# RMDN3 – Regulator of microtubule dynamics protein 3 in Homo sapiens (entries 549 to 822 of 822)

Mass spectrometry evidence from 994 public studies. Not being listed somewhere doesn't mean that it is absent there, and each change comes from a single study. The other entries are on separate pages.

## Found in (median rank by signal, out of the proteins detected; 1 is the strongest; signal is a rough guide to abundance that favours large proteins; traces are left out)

• AGS cells  no. 3600 of 6500 (2 studies, 3000 to 4300)
• SCaBER cells  no. 3300 of 5400 (1 study)
• OCI-AML3 cells  no. 3300 of 5200 (2 studies, 2900 to 3700)
• pancreatic duct-like organoids  no. 3300 of 5200 (2 studies, 2700 to 3900)
• naive T cells  no. 3400 of 5400 (1 study)
• MD55A3 cells  no. 4000 of 7700 (1 study)
• A375R cells  no. 3500 of 5600 (1 study)
• SIG-M5 cells  no. 3500 of 5800 (1 study)
• left atrium  no. 3400 of 5300 (1 study)
• stem cell-derived cerebral organoids  no. 3500 of 5600 (1 study)
• SNU-423 cells  no. 3800 of 6600 (1 study)
• HUVEC-CS cells  no. 3600 of 5900 (1 study)
• Panc-1 cells  no. 3800 of 6600 (5 studies, 3100 to 5300)
• peripheral blood mononuclear cells  no. 3700 of 6100 (4 studies, 3000 to 3900)
• CD4+ CAR-T cells  no. 3400 of 5100 (1 study)
• neurons  no. 3600 of 5800 (1 study)
• Jurkat cells  no. 3900 of 6500 (5 studies, 2400 to 4200)
• brain organoids (Homo sapiens with Oropouche virus)  no. 3500 of 5200 (1 study)
• SH-SY5Y cells  no. 4200 of 7500 (9 studies, middle half 3600 to 4700)
• choroid plexus organoids  no. 3800 of 6300 (1 study)
• AMO-1 cells  no. 3500 of 5300 (1 study)
• double-positive cells  no. 3700 of 5800 (1 study)
• urothelial cells (Homo sapiens with BK polyomavirus)  no. 4200 of 7500 (1 study)
• urothelial cells  no. 4200 of 7500 (1 study)
• hTERT RPE-1 cells  no. 4300 of 7800 (2 studies, 4000 to 4600)
• PL-21 cells  no. 3700 of 5700 (1 study)
• Mono-Mac-6 cells  no. 3800 of 6000 (1 study)
• neutrophils  no. 3500 of 5000 (1 study)
• Merkel cell carcinoma xenograft tumor (Homo sapiens with Mus musculus)  no. 5100 of 11000 (1 study)
• OCI-AML5 cells  no. 3800 of 5900 (1 study)
• SKM-1 cells  no. 3900 of 6000 (1 study)
• trophectoderm-like cells  no. 4700 of 8600 (1 study)
• U1 cells (Homo sapiens with Human immunodeficiency virus 1)  no. 4100 of 6400 (1 study)
• A549 cells (Homo sapiens with Simian adenovirus Y25 with Severe acute respiratory syndrome coronavirus 2)  no. 4100 of 6400 (1 study)
• EOL-1 cells  no. 3900 of 5900 (1 study)
• NB4 cells  no. 4000 of 6000 (1 study)
• ML-2 cells  no. 3900 of 5800 (1 study)
• MM6 cells  no. 4000 of 5900 (1 study)
• ovarian clear cell carcinoma cells  no. 4100 of 6100 (1 study)
• HFFF-TERT fibroblasts (Homo sapiens with human cytomegalovirus)  no. 4000 of 5800 (1 study)
• colon cancer cells  no. 4200 of 6100 (1 study)
• RC-K8 cells  no. 4800 of 7800 (1 study)
• SW1990 cells  no. 4600 of 7000 (1 study)
• T-ALL cells  no. 4700 of 7500 (1 study)
• Mast97 cells  no. 5200 of 8700 (1 study)
• SNU-C5 cells (Homo sapiens with Escherichia coli)  no. 5300 of 9100 (1 study)
• SEM cells  no. 5000 of 8100 (1 study)
• SNU-C5 cells  no. 5000 of 8000 (1 study)
• KCNR cells  no. 5400 of 8700 (1 study)

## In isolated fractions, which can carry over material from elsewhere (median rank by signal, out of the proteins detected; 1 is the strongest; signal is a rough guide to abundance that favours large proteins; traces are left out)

• foreskin fibroblasts, nucleus  no. 270 of 4500 (1 study)
• NCI-H358 tumoroids, extracellular matrix extract  no. 270 of 2500 (1 study)
• U2OS cells, mitochondria  no. 300 of 2100 (1 study)
• Caco-2 cells, membranes  no. 340 of 2600 (1 study)
• HCT116 cells, mitochondria  no. 410 of 2700 (1 study)
• HAP1 cells, mitochondria  no. 440 of 2700 (1 study)
• HEK293T cells, REEP5-positive ER membrane vesicles  no. 540 of 3700 (1 study)
• HEK293T cells, mitochondria  no. 470 of 2800 (3 studies, 440 to 720)
• lung adenocarcinoma cell lines, membranes  no. 440 of 2200 (1 study)
• SK-N-AS cells, plasma membrane  no. 670 of 4400 (1 study)
• HEK293 cells, mitochondria  no. 570 of 3100 (6 studies, 200 to 950)
• HepG2 cells, mitochondria  no. 420 of 1700 (1 study)
• fetal cortex cerebroids, insoluble extracellular matrix fraction  no. 510 of 2500 (1 study)
• Kelly cells, plasma membrane  no. 600 of 3400 (1 study)
• glioblastoma cells, mitochondria-associated membranes  no. 940 of 7500 (1 study)
• PC-3 cells, membranes  no. 750 of 4600 (1 study)
• bronchoalveolar lavage fluid, depleted of abundant proteins  no. 500 of 1700 (1 study)
• iPSC-derived cardiac fibroblast matrix, decellularized extracellular matrix  no. 930 of 5700 (1 study)
• U2OS cells, mitochondrial membranes  no. 740 of 3600 (1 study)
• adipocytes, mitochondria  no. 580 of 2000 (1 study)
• RPE1 cells, chromatin  no. 870 of 4600 (1 study)
• SK-N-BE(2)-C cells, plasma membrane  no. 900 of 4900 (1 study)
• U2OS cells, chromatin  no. 740 of 3100 (1 study)
• angular gyrus, Sarkosyl-soluble fraction  no. 910 of 4000 (1 study)
• liver, microsomes  no. 880 of 3800 (1 study)
• neuroblastoma xenograft, plasma membrane  no. 930 of 4200 (1 study)
• SH-SY5Y cells, mitochondria  no. 810 of 3000 (1 study)
• NGP cells, plasma membrane  no. 1100 of 5500 (1 study)
• induced pluripotent stem cells, mitochondria-enriched membranes  no. 980 of 3300 (1 study)
• IMR-5 cells, plasma membrane  no. 1100 of 4500 (1 study)
• LS1034 cells, culture medium  no. 1400 of 5700 (1 study)
• spinal cord, synaptoneurosomes  no. 1400 of 5500 (1 study)
• HCT116 cells, nucleus  no. 1300 of 4700 (1 study)
• fibroblasts, organelles  no. 1800 of 6700 (1 study)
• cerebral cortex, microvessels  no. 1800 of 6100 (1 study)
• fibroblasts, organelles (Homo sapiens with Murine respirovirus)  no. 2000 of 6700 (1 study)

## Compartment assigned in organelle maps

• mitochondrion  U2OS cells, NCI-H1568 cells, NCI-H1975 cells, NCI-H2009 cells, NCI-H727 cells, Flp-In 293 cells, MRC-5 cells, fibroblasts, liver, HEK293 cells, SGBS adipocytes, THP-1 cells, iNeurons, iPSC-CMs, A549 cells

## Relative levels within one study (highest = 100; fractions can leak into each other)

• hCMEC/D3 cells crude membranes 100, hCMEC/D3 cells plasma membrane 83, HBMEC/ciB cells crude membranes 74, HBMEC/ciB cells plasma membrane 47
• hepatocytes 100, hepatic stellate cells 25, Kupffer cells 20, liver sinusoidal endothelial cells 12
• HEL92.1.7 cells 100, SET-2 cells 95, UT-7 cells 61, U-937 cells 60, down to Kasumi-1 cells 16
• TALL-104 cells 100, ALL-PO cells 100, TANOUE cells 78, COG-LL-394h cells 76, down to Jurkat cells 32
• SU.86.86 cells 100, TT cells 51, KYSE-270 cells 44, COR-L24 cells 29
• Caco-2 cells membranes 100, PNT2 cells membranes 26, SK-BR-3 cells membranes 17
• SK-N-AS cells 100, CAL-33 cells 97, HEK293T cells 73, Jurkat cells 20
• adipocytes 100, white adipose tissue 87, stromal vascular fraction 36
• HuH-1 cells 100, SNU-387 cells 77, HepG2 cells 53, PH5CH hepatocytes 50, down to HLF cells 25
• MCF7 cells 100, LPS141 cells 89, K562 cells 88, SK-MEL-2 cells 76, down to NCI-H1975 cells 47
• Panc 10.05 cells 100, AsPC-1 cells 37, HPAC cells 33, MIA PaCa-2 cells 32, down to SW1990 cells 15
• GAMG cells 100, LNCaP cells 80, K562 cells 78, HEK293 cells 63, down to A549 cells 10
• HuH-1 cells 100, SNU-387 cells 77, PH5CM-LTb1 cells 66, PH5CH-LTm cells 62, down to HLF cells 25
• NCI-H1437 cells culture medium 100, NCI-H1975 cells culture medium 23, NCI-H23 cells culture medium 23
• bone marrow reticulocytes 100
• K562 cells 100, MOLM-16 cells 52, NOMO-1 cells 16
• fractions of HEK293T cells: REEP5-positive ER membrane vesicles 100, microsomes 17, whole 14
• fractions of MDA-MB-231 cells: large extracellular vesicles 100, blebbisomes 16, small extracellular vesicles 14

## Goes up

• HSL siRNA knockdown vs control GFP siRNA — conditioned medium of human adipocytes differentiated in culture from adipose-derived stem cells — 2.1x (n=8)
• adipogenic differentiation (14 days) vs undifferentiated — human bone marrow-derived mesenchymal stromal cells expanded in culture — 2.3x (n=5)
• day 120 vs day 0 of differentiation — human cerebral organoids derived from stem cells — 1.4x (n=4)
• cortical organoids (IDMA medium) vs undifferentiated iPSCs — 10-week cortical organoids differentiated from human induced pluripotent stem cells vs human induced pluripotent stem cells (UCLiOO017-A-1 line) — 1.8x (n=3)
• cysteine vs untreated — human cultured cells — 2.6x (n=3)
• 30 days of differentiation vs undifferentiated stem cells — human neocortex-derived neuroepithelial stem cell cultures — 1.8x (n=3)
• 60 days of differentiation vs undifferentiated stem cells — human neocortex-derived neuroepithelial stem cell cultures — 1.6x (n=3)
• 120 days of differentiation vs undifferentiated stem cells — human neocortex-derived neuroepithelial stem cell cultures — 2.4x (n=2)
• rosiglitazone vs solvent control — adipocytes differentiated in culture from stromal vascular fraction cells of human subcutaneous adipose tissue — 2.8x (n=7)
• 20 µM berberine vs DMSO control — human DLD-1 colon cancer cells — 2.3x (n=3, technical repeats)
• Barrett's esophagus vs normal esophagus — esophageal biopsies from humans — 1.7x (n=5)
• YRDC knockdown vs control knockdown, both in high threonine medium — human GSC456 glioblastoma stem cells — 1.4x (n=4)
• IFNα2a vs untreated, in USP18 knockout — human HAP1 cells — 2.1x (n=3)
• hypoxia (1% O2, 1 week) vs normoxia (21% O2) — human HEK293 wild-type cells — 1.9x (n=3)
• chronic heat stress 39 °C for 4 days vs 37 °C, Hsp90α knockout — human HEK293T cells — 1.5x (n=3)
• NDUFAF1 knockout vs wild type — human HEK293T cells — 1.5x (n=3)
• MLN4924 vs DMSO in complete medium — human HEK293T cells — 2x (n=4)
• MG132 vs DMSO in cysteine-free medium — human HEK293T cells — 1.6x (n=4)
• day 11 vs day 7 of culture — human hematopoietic stem cells cultured ex vivo — 2.1x (n=4)
• HCMV infection (72 h) vs mock, in wild-type cells — human HFF-1 foreskin fibroblasts — 1.7x (n=4)
• narciclasine (24 h) vs DMSO — human HMC3 microglial cells — 1.8x (n=3)
• Torin2 (24 h) vs DMSO — human HMC3 microglial cells — 1.6x (n=3)
• LYN knockout vs wild type — secreted proteins in serum-free conditioned medium of human HS-5 bone marrow stromal cells — quantified only in LYN KO (n=3)
• 50 µM mitragynine (24 h) vs DMSO vehicle — human HT-29 colorectal adenocarcinoma cells — 1.5x (n=5)
• induced hepatocytes vs iPSCs, both control — induced hepatocytes differentiated from human iPSCs in culture vs human induced pluripotent stem cells — 2.2x (n=5)
• day 2 vs day 0 of neuronal differentiation — H9 human embryonic stem cells differentiating into induced neurons by NGN2 induction — 1.4x (n=2)
• day 4 vs day 0 of neuronal differentiation — H9 human embryonic stem cells differentiating into induced neurons by NGN2 induction — 1.6x (n=2)
• day 8 vs day 0 of neuronal differentiation — H9 human embryonic stem cells differentiating into induced neurons by NGN2 induction — 2x (n=2)
• day 10 vs day 0 of neuronal differentiation — H9 human embryonic stem cells differentiating into induced neurons by NGN2 induction — 2.1x (n=2)
• day 12 vs day 0 of neuronal differentiation — H9 human embryonic stem cells differentiating into induced neurons by NGN2 induction — 1.8x (n=2)
• day 7 of neuronal differentiation vs undifferentiated iPSCs — human KOLF2.1J iPSCs differentiated into neurons in culture — 1.8x (n=5)
• day 10 of neuronal differentiation vs undifferentiated iPSCs — human KOLF2.1J iPSCs differentiated into neurons in culture — 1.6x (n=5)
• day 14 of neuronal differentiation vs undifferentiated iPSCs — human KOLF2.1J iPSCs differentiated into neurons in culture — 1.8x (n=5)
• day 21 of neuronal differentiation vs undifferentiated iPSCs — human KOLF2.1J iPSCs differentiated into neurons in culture — 1.8x (n=5)
• day 28 of neuronal differentiation vs undifferentiated iPSCs — human KOLF2.1J iPSCs differentiated into neurons in culture — 1.7x (n=5)
• day 5 vs day 0 of doxycycline-induced NGN3 differentiation — human NGN3-inducible iPSC-derived neurons (NGN3m line) differentiated in culture — 1.8x (n=3)
• day 5 vs day 3 of doxycycline-induced NGN3 differentiation — human NGN3-inducible iPSC-derived neurons (NGN3m line) differentiated in culture — 1.5x (n=3)
• day 4 of differentiation vs day 0 iPSCs — human Ff-I01 iPSCs differentiated into hepatocyte-like cells in 2D culture — 1.4x (n=2)
• day 7 of differentiation vs day 0 iPSCs — human Ff-I01 iPSCs differentiated into hepatocyte-like cells in 2D culture — 2.8x (n=3)
• day 9 of differentiation vs day 0 iPSCs — human Ff-I01 iPSCs differentiated into hepatocyte-like cells in 2D culture — 2.7x (n=3)
• day 11 of differentiation vs day 0 iPSCs — human Ff-I01 iPSCs differentiated into hepatocyte-like cells in 2D culture — 2.6x (n=3); this study has 3 more such comparisons
• apical-out suspension culture vs Matrigel culture, both in differentiation medium for 6 days — human jejunal enteroids derived from adult stem cells — 2x (n=4)
• differentiation day 3 (72 h) vs proliferating myoblasts (day -1) — immortalized human KM155C25 skeletal muscle satellite cells — 1.5x (n=3)
• differentiation day 4 (96 h) vs proliferating myoblasts (day -1) — immortalized human KM155C25 skeletal muscle satellite cells — 1.7x (n=3)
• LNCaP prostate cancer cells vs benign RWPE-1 cells, both in MEM — human LNCaP prostate cancer cells vs human RWPE-1 benign prostate epithelial cells — 1.6x (n=3)
• compound T (48 h) vs DMSO — human LNCaP cells — 1.5x (n=3)
• day 15 of differentiation vs day 0, wild type — human LUHMES cells differentiated towards neurons in culture — 1.5x (n=3)
• M1 macrophages vs monocytes — monocyte-derived myeloid cells from healthy human blood donors vs monocytes from healthy human blood donors — 8.1x (n=3)
• M2 macrophages vs monocytes — monocyte-derived myeloid cells from healthy human blood donors vs monocytes from healthy human blood donors — 3.9x (n=3)
• TGF-β1 (10 days) vs untreated — human MCF10A cells — 1.5x (n=2)
• tamoxifen-resistant (TAMR) vs parental, both serum-starved and unstimulated — human MCF7 breast cancer cells — 1.9x (n=3)
• tamoxifen-resistant (TAMR) cells with 4-hydroxytamoxifen vs parental cells in normal medium — human MCF7 breast cancer cells — 1.7x (n=3)
• E14 (1 µM, 18 h) vs DMSO — human MM.1S multiple myeloma cells — 2.3x (n=4)
• M1 polarization (LPS + IFN-gamma) vs M2 polarization (IL-4 + IL-13) — in vitro polarized macrophages derived from blood monocytes of healthy donors — 1.9x (n=3)
• CAF-induced MDSC vs immature dendritic cells — monocyte-derived myeloid cells from healthy human blood donors — 2.6x (n=3)
• day 10 vs day 1 of differentiation, with IGF1 — primary human myotubes differentiated in culture from skeletal muscle myoblasts in serum-free medium — 1.7x (n=4)
• pancreatic ductal adenocarcinoma vs normal — formalin-fixed paraffin-embedded pancreas tissue from people — 1.7x (n=9)
• 5 uM brequinar (7 days) vs DMSO — human PaTu-8902 pancreatic cancer cells — 1.5x (n=3)
• 5 uM brequinar (24 h) vs DMSO — human PaTu-8988T pancreatic cancer cells — 1.3x (n=3)
• day 8 vs day 0 of neuronal induction, 2D culture — human ReNcell neural stem cells differentiated into neurons — 2.1x (n=2)
• day 18 vs day 0 of neuronal induction, 2D culture — human ReNcell neural stem cells differentiated into neurons — 2.5x (n=2)
• day 3 vs day 0 of neuronal induction, 3D culture — human ReNcell neural stem cells differentiated into neurons — 1.5x (n=2)
• day 8 vs day 0 of neuronal induction, 3D culture — human ReNcell neural stem cells differentiated into neurons — 1.6x (n=2)
• day 18 vs day 0 of neuronal induction, 3D culture — human ReNcell neural stem cells differentiated into neurons — 1.6x (n=2)
• retinoic acid in 10% FBS for 6 days vs undifferentiated — human SH-SY5Y neuroblastoma cells — 4.2x (n=3)
• retinoic acid then retinoic acid plus TPA in 10% FBS for 6 days vs undifferentiated — human SH-SY5Y neuroblastoma cells — 3.2x (n=3)
• retinoic acid in 3% FBS for 6 days vs undifferentiated — human SH-SY5Y neuroblastoma cells — 3.6x (n=3)
• retinoic acid then retinoic acid plus TPA in 3% FBS for 6 days vs undifferentiated — human SH-SY5Y neuroblastoma cells — 2.7x (n=3)
• differentiation for 10 days vs undifferentiated, wild type — human SH-SY5Y neuroblastoma cells — 2x (n=3)
• 2 days after wounding vs 1 day after wounding — full-thickness skin biopsies from leg wounds of healthy older adults — 1.4x (n=14)
• 7 days after wounding vs 1 day after wounding — full-thickness skin biopsies from leg wounds of healthy older adults — 1.5x (n=14)
• MZ1-resistant vs parental — human SUM159 breast cancer cells — 2.1x (n=4)
• oxaliplatin vs untreated, both with OGT knockdown — human SW620 colorectal cancer cells — 9x (n=3)
• FGF7 for 72 h vs untreated, wild type — human T47D breast cancer cells — 1.7x (n=3)
• FGF10 for 72 h vs untreated, wild type — human T47D breast cancer cells — 1.8x (n=3)
• Semliki Forest virus infection vs mock — human THP-1 cells — 1.6x (n=4)
• PMA-differentiated M0 macrophages vs undifferentiated THP-1 monocytes — PMA-differentiated human THP-1 macrophages vs human THP-1 cells — 6.1x (n=3)
• 2% DMSO vs N2B27 medium without DMSO — human naive pluripotent stem cells differentiated in 2D culture toward trophectoderm — 1.7x
• TBXT-inhibiting DARPin D4 vs control DARPin E3_5, both with IGFBP3 knockout — human UM-Chor1 chordoma cells expressing Cas9 — 1.5x (n=3)

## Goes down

• PTGES3 CRISPRi knockdown vs control sgRNA — human 22Rv1 prostate cancer cells expressing CRISPRi — 2x (n=3)
• BRAF-inhibitor-resistant A375R vs parental A375, both DMSO-treated — BRAF-inhibitor-resistant human A375R melanoma cells selected with PLX4032 vs human A375 melanoma cells — 1.7x (n=4)
• CHIP knockout vs wild type, both treated with 17-AAG — human cultured cell line — 6.3x (n=3)
• neoplastic parenchyma vs histologically healthy acinar parenchyma — microdissected parenchymal regions of pancreas from pancreatic ductal adenocarcinoma patients — 4.4x (n=9)
• dengue virus 2 infection vs mock, in empty-vector control cells — human Huh7.5 hepatoma cells transduced with lentivirus — 2.7x (n=5)
• PHLDA1 silencing vs control shRNA — human IMR-32 neuroblastoma cells stably transduced with shRNA lentivirus — 1.6x (n=5)
• iPSC 201B7 vs parental dermal fibroblasts — human induced pluripotent stem cells 201B7 vs human dermal fibroblasts HDF1388 in culture — 2.6x (n=3)
• day 60 vs day 5 of maturation, cTnC D65A mutant — human iPSC-derived cardiomyocytes — 1.9x (n=3)
• chronic BRAF-inhibitor resistant vs parental, both DMSO-treated — human K029A melanoma cells — 1.5x (n=3)
• imatinib-resistant ImR vs parental K562, both drug-free — human K562 chronic myeloid leukemia cells and their imatinib-resistant derivative ImR — 1.4x (n=4)
• aortic valve stenosis vs mitral valve regurgitation — left ventricular myocardial tissue of human adults — 1.5x (n=17)
• hepatocellular carcinoma tumor vs adjacent non-tumor tissue — liver tissue from patients with hepatocellular carcinoma — 1.9x (n=124)
• lung tumor vs normal tumor-adjacent tissue — lung tissue of non-small cell lung cancer patients — 1.8x (n=25)
• CL1-5 cell line vs CL1-0 cell line — membrane proteins from human lung adenocarcinoma cell lines — 2.3x (n=3)
• large cell neuroendocrine carcinoma vs adenocarcinoma — early-stage non-small cell lung cancer tumours — 1.4x (n=10)
• 3T3-L1A-derived extracellular vesicles (2 µg/ml, 48 h) vs untreated — human MCF-7 breast cancer cells — 1.5x (n=9)
• fixed for 24 h (1) vs fresh — single human MDA cells — 2.6x (n=19)
• long-term zinc treatment vs untreated — human PC-3 prostate cancer cells — 1.8x (n=3)
• 48 h after enzymatic dissociation vs undissociated monolayer — human induced pluripotent stem cell-derived retinal pigment epithelium monolayers — 1.4x (n=3)
• periprosthetic joint infection vs non-infectious arthroplasty failure — sonicate fluid from arthroplasty components removed at revision surgery from people — 2.6x (n=24)

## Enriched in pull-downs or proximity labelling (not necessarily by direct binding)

• HA-EDEM2 pull-down vs empty vector pull-down — anti-HA pull-downs from human A375 melanoma cells — 50x (n=3)
• FLAG-PLIN5 pull-down vs FLAG-β-Gal pull-down — anti-FLAG pull-downs from human AC16 cardiomyocytes — quantified only in PLIN5 wt IP (n=3)
• FLAG-PLIN5(Δ461-463) pull-down vs FLAG-β-Gal pull-down — anti-FLAG pull-downs from human AC16 cardiomyocytes — quantified only in PLIN5 Δ461-463 IP (n=3)
• StcE E447D pull-down vs unenriched lysate — StcE E447D mucin pull-downs from human Capan-2 pancreatic cancer cell lysate vs human Capan-2 pancreatic cancer cell lysate — 29x (n=3)
• nanoparticle set B enrichment vs no nanoparticles — human cerebrospinal fluid peptides in the flow-through of mixed-mode anion exchange glycopeptide enrichment — quantified only in Nanoparticle B (n=2)
• His-VAPA pull-down vs His-GFP alone — His-tag pull-downs from cultured human cells — 7.3x (n=4)
• FLAG-Lpg1625 pull-down vs wild-type control pull-down — anti-FLAG pull-downs from mitochondria isolated from human Flp-In T-REx 293 cells — 3.3x (n=3, technical repeats)
• V5-MOSPD2 pull-down vs untagged control pull-down — anti-V5 nanobody pull-downs from Toxoplasma gondii ME49-infected human foreskin fibroblasts — quantified only in V5-MOSPD2 bait (n=2)
• wild-type envelope pull-down vs control pull-down — anti-FLAG pull-downs from human HaCaT keratinocytes expressing FLAG-tagged dengue virus envelope protein — 3.4x (n=3)
• TOM20-miniTurbo BioID vs CPT1A-miniTurbo BioID control — streptavidin pull-downs of biotinylated proteins from human HCT116 cells expressing endogenous miniTurbo fusions — 3.4x (n=2)
• wild-type Sec61b pull-down vs control pull-down — Sec61b pull-downs from human HEK293 cells — quantified only in Sec61b WT (n=2)
• wild-type Sec61b pull-down with ER stress-inducing drug vs control pull-down — Sec61b pull-downs from human HEK293 cells — quantified only in Sec61b WT + drug (n=2)
• wild-type iRhom2-3xHA pull-down vs GFP control — anti-HA immunoprecipitates from human HEK293 cells stably expressing GFP or HA-tagged mouse iRhom2 — quantified only in wild-type iRhom2 (n=3)
• ATP5MG-tFT pull-down vs pull-down from cells without fusion protein — GFP-Trap pull-downs from human HEK293 Flp-In T-REx cells — 4.1x (n=4)
• wild-type GATAD1 pull-down vs non-induced control — anti-FLAG pull-downs from human Flp-In T-REx HEK-293 cells expressing BirA-FLAG-GATAD1 — 2.4x (n=3)
• GATAD1 S102P pull-down vs non-induced control — anti-FLAG pull-downs from human Flp-In T-REx HEK-293 cells expressing BirA-FLAG-GATAD1 — 2.1x (n=3)
• GATAD1 S102A pull-down vs non-induced control — anti-FLAG pull-downs from human Flp-In T-REx HEK-293 cells expressing BirA-FLAG-GATAD1 — 2.5x (n=3)
• FLAG-TOM20 pull-down vs control pull-down — anti-FLAG pull-downs of mitochondria from human HEK293 Flp-In T-REx cells — 14x (n=4)
• anti-SSBP1 antibody vs control IgG — antibody-guided proximity-labeling pull-downs from human HEK293T cells — quantified only in SSBP1 antibody (n=3)
• anti-TOMM20 antibody vs control IgG — antibody-guided proximity-labeling pull-downs from human HEK293T cells — 19x (n=3)
• GTPBP5::FLAG pull-down vs control HEK293T FLAG pull-down — anti-FLAG pull-downs from mitochondria of human HEK293T Flp-In T-REx cells — quantified only in GTPBP5::FLAG bait (n=2)
• TOMM22-FLAG pull-down vs empty vector pull-down — anti-FLAG pull-downs from mitochondria of human HEK293T cells — 3.8x (n=4)
• TOMM22-FLAG pull-down vs empty vector pull-down, both after tBu-PhoX crosslinking — anti-FLAG pull-downs from mitochondria of human HEK293T cells — 21x (n=5)
• BBS6-GFP pull-down vs GFP alone — anti-GFP pull-downs from human HEK293T cells transfected with GFP constructs — quantified only in BBS6 bait (n=4)
• AFG3L2 E408Q-His pull-down vs cells without His-tagged bait — anti-His pull-downs from human HEK293T Flp-In T-REx cells after DSP cross-linking and digitonin lysis — 2.3x (n=4)
• mEGFP-SEC22B pull-down vs mEGFP alone pull-down — GFP-Trap pull-downs from lentivirally transduced human HUVECs — 35x (n=3)
• Ac4GalNAz-labelled pull-down vs vehicle (DMSO) pull-down — streptavidin pull-downs of newly synthesized extracellular matrix proteins from human NCI-H358 lung carcinoma cell tumoroids — 2.4x (n=4)
• probe 2 vs Navtemadlin alone without probe — streptavidin-enriched proteins from human SJSA-1 cells photo-crosslinked with clickable probes — 2.2x (n=4)
• probe PP-2 vs parent compound without probe — biotin-neutravidin enrichments of photo-crosslinked, clicked proteins from human SJSA-1 osteosarcoma cells — quantified only in probe (n=4)
• Rab27a-APEX2 pull-down vs NES-APEX2 pull-down — streptavidin pull-downs of biotinylated proteins from human umbilical vein endothelial cells (HUVEC) — 2x (n=3)
• Rab3b-APEX2 pull-down vs NES-APEX2 pull-down — streptavidin pull-downs of biotinylated proteins from human umbilical vein endothelial cells (HUVEC) — 2x (n=3)

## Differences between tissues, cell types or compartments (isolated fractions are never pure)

• late vs early endosomes, infected without amphotericin B — Homo sapiens A549 cells — 1.8x lower (n=3)
• primary adipocytes vs stromal vascular fraction — Homo sapiens — 2.6x higher (n=7)
• blood outgrowth endothelial cells vs umbilical vein endothelial cells, both untreated — Homo sapiens — 1.8x higher (n=3)
• membrane/organelle fraction vs cytosol, resting cells — Homo sapiens CD4+ T cells — 4.4x higher (n=3)
• nucleus vs cytoplasm in mock-infected cells — Homo sapiens cultured cells — 21x higher (n=4)
• epithelium overlying fibroblastic foci vs IPF alveoli — laser-capture microdissected formalin-fixed lung tissue from humans — 1.6x higher (n=11)
• FOXJ1-positive vs FOXJ1-negative epithelium — laser-microdissected epithelial cells from human fallopian tube lesions and high-grade serous carcinoma — 1.6x higher (n=25)
• fibroblastic foci vs IPF alveoli — laser-capture microdissected formalin-fixed lung tissue from humans — 2x lower (n=12)
• foreskin fibroblasts vs HS980 embryonic stem cells — Homo sapiens — 1.5x higher (n=3)
• nuclear vs cytoplasmic fraction, mock-infected — Homo sapiens foreskin fibroblasts — 27x higher (n=3)
• plasma membrane vs crude membrane in HBMEC/ciB cells — Homo sapiens HBMEC/ciB cells — 1.6x lower (n=3)
• HBMEC/ciB vs hCMEC/D3 plasma membrane — Homo sapiens plasma membrane — 1.7x lower (n=3)
• HCT116 vs HCT15 cells, both with BSA vehicle — Homo sapiens — 1.9x lower (n=6)
• nuclear fraction vs cytoplasmic fraction — Homo sapiens HEK293F cells — 9.2x higher (n=4)
• hepatic stellate cells vs hepatocytes — Homo sapiens — 3x lower (n=3)
• HT-29 cells vs iPSCs — Homo sapiens — 1.6x higher (n=3)
• neurites vs somata, wild-type ZNF804A — Homo sapiens iPSC-derived cortical neurons — 1.8x lower (n=5)
• liver sinusoidal endothelial cells vs hepatocytes — Homo sapiens — 7.9x lower (n=3)
• MCF-7 vs HEK293 cells — Homo sapiens — 2.4x higher (n=3)
• RKO cells vs iPSCs — Homo sapiens — 1.5x higher (n=3)
• whole adipose tissue vs stromal vascular fraction — Homo sapiens — 2.2x higher (n=7)

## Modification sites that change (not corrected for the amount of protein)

• S212 phosphorylation (Q96TC7): 2 µM rosiglitazone vs solvent control — differentiated human SGBS adipocytes at day 12 — 4.9x higher (n=4)
• S212 phosphorylation (Q96TC7): differentiated adipocytes (solvent) vs preadipocytes — differentiated human SGBS adipocytes at day 12 vs human SGBS preadipocytes — 2.2x higher (n=4)
• S44 phosphorylation (Q96TC7): MitoQ vs untreated — human BE(2)-C MYCN-amplified neuroblastoma cells — 4.4x higher (n=3)
• S46 phosphorylation (Q96TC7): CT45 siRNA vs control siRNA, carboplatin — human 59M ovarian cancer cells — 1.8x lower (n=4)
• S46 phosphorylation (Q96TC7): SARS-CoV-2 infection (24 h) vs mock — human A549-ACE2 cells — 2.6x higher (n=3)
• S46 phosphorylation (Q96TC7): RICTOR shRNA vs scrambled shRNA, both not irradiated — human ACHN kidney cancer cells with RICTOR shRNA vs human ACHN kidney cancer cells with scrambled shRNA — 1.6x lower (n=4)
• S46 phosphorylation (Q96TC7): MitoQ vs untreated — human BE(2)-C MYCN-amplified neuroblastoma cells — 5x higher (n=3)
• S46 phosphorylation (Q96TC7): DPI vs untreated — human BE(2)-C MYCN-amplified neuroblastoma cells — 2.4x higher (n=3)
• S46 phosphorylation (Q96TC7): MRTX1257 (24 h) vs DMSO — human NCI-H358 lung cancer cells — 1.5x lower (n=4)
• S46 phosphorylation (Q96TC7): 10% serum (10 min) vs untreated — human HaCaT cells — 1.9x higher (n=4)
• S46 phosphorylation (Q96TC7): glucagon vs vehicle — human hepatocellular carcinoma cells, phosphopeptide-enriched — 3.3x higher (n=4)
• S46 phosphorylation (Q96TC7): activation for 6 h vs unstimulated — human Jurkat T cells — 1.6x higher (n=3)
• S46 phosphorylation (Q96TC7): DYRK1A(WT)-SFB overexpression vs parental — human RPE-1 retinal pigment epithelial cells — 1.6x higher (n=4)
• S46 phosphorylation (Q96TC7): kinase-dead DYRK1A(K188R)-SFB vs wild-type DYRK1A-SFB overexpression — human RPE-1 retinal pigment epithelial cells — 1.7x lower (n=4)
• S46 phosphorylation (Q96TC7): 2 µM rosiglitazone vs solvent control — differentiated human SGBS adipocytes at day 12 — 1.6x higher (n=4)
• S46 phosphorylation (Q96TC7): differentiated adipocytes (solvent) vs preadipocytes — differentiated human SGBS adipocytes at day 12 vs human SGBS preadipocytes — 1.6x higher (n=4)
• S46 phosphorylation (Q96TC7): LB-100 (4 µM, 12 h) vs untreated — human SW-480 colorectal adenocarcinoma cells — 1.7x higher (n=4)
• S50 phosphorylation (Q96TC7): okadaic acid vs untreated — human retinal pigment epithelial cells — 1.4x lower (n=3)
• S50 phosphorylation (Q96TC7): DYRK1B-SFB overexpression (doxycycline, 36 h) vs DYRK1B control line — human RPE1 epithelial cells — 1.4x higher (n=2)